Title: GOT2 Aspartate aminotransferase in Felis catus

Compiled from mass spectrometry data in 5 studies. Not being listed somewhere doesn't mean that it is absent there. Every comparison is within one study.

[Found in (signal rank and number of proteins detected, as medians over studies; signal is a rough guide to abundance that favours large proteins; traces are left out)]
oocytes  #61 of 3200 (1 study)
heart  #42 of 530 (1 study)
skeletal muscle  #98 of 2100 (1 study)
brain  #84 of 1300 (1 study)
renal medulla  #200 of 2400 (1 study)
renal cortex  #210 of 2600 (1 study)
adipose tissue  #190 of 350 (1 study)
connective tissue  #750 of 1800 (1 study)